== CPNE2 (Copine 2), Canis lupus [A0A5F4C8J7] ==

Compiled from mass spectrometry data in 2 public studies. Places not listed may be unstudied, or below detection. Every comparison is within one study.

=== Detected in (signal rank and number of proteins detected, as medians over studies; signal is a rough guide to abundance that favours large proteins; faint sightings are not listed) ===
  endothelial colony-forming cells	#4800 of 7200 (1 study)

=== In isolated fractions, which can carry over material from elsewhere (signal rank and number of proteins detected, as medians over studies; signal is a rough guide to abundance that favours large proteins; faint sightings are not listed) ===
  duodenum, mucus	#550 of 3300 (1 study)
  cecum, mucus	#520 of 2700 (1 study)
  ileum, mucus	#610 of 3100 (1 study)
  distal colon, mucus	#690 of 3600 (1 study)
  jejunum, mucus	#690 of 3500 (1 study)
  proximal colon, mucus	#820 of 3200 (1 study)